## rac2 (Rac family small GTPase 2) in Danio rerio [Q6IQN5]

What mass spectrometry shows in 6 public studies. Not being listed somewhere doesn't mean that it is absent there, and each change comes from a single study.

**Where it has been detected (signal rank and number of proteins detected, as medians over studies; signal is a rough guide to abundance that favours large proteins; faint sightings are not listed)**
liver; #590 of 5200 (1 study)
sperm; #1100 of 4700 (1 study)
larval trunk; #1600 of 5700 (1 study)
eye; #1400 of 2700 (1 study)
PAC2 cells; #2200 of 6400 (1 study)
larva; #2900 of 6000 (1 study)